== Arabidopsis thaliana GK3, Guanylate kinase 3, chloroplastic ==

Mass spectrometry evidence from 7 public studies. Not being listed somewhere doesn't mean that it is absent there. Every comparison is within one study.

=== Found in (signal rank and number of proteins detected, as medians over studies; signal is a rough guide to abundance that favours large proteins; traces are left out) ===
whole plant; #3900 of 8500 (2 studies, 3700 to 4100)
seedling; #3400 of 6100 (1 study)
root; #4100 of 7800 (2 studies, 3100 to 5000)

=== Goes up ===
seedlings of Arabidopsis thaliana Col-0 | 150 mM NaCl for 2 days vs untreated, in Col-0 | 2.3× (n=3)
8-day-old dark-grown seedlings of Arabidopsis thaliana | lon1-1 mutant vs wild type Col-0 | 3× (n=3)